== Heat stress versus control temperature in flag leaves of a stay-green bread wheat genotype after 7 days (negative-mode LC-MS) ==

A stay-green bread wheat (Triticum aestivum) genotype, a type of line that keeps its leaves green longer under stress, was grown with full irrigation. At anthesis it was moved to high temperature (36 °C day, 28 °C night) or kept at control temperature (24 °C day, 18 °C night). Flag leaves were harvested after 7 days, freeze-dried and extracted in methanol with ammonium acetate, and small polar metabolites were profiled by reversed-phase LC-MS in negative ion mode.

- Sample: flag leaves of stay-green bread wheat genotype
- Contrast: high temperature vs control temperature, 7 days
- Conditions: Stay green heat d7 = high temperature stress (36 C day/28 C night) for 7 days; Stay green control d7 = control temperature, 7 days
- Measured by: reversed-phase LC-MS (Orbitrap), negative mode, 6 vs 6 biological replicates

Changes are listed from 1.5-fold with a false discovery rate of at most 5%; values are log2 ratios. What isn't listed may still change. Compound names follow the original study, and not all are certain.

Of 92 compounds tested, 7 were higher and 7 lower in “Stay green heat d7” than in “Stay green control d7”.

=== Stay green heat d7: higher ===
Compound	Log2 ratio
Tryptophan	+2.9
5-Hydroxytryptophan	+2.6
Arginine	+2.0
Histidine	+1.5
Uridine	+1.3
Vanilloloside	+1.2
Methionine	+1.1

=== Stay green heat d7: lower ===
Molecule	Log2 ratio
Ascorbic acid	-3.2
Xanthurenic acid	-1.8
Citric acid	-1.4
Shikimic acid	-1.3
N-Acetylaspartic acid	-0.8
Malonic acid	-0.8
Methyl beta-D-galactoside	-0.6

Ascorbic acid falls about ninefold under heat, in line with consumption of this antioxidant under oxidative stress. Tryptophan and 5-hydroxytryptophan rise together with several other free amino acids, while the organic acids citrate and shikimate decrease.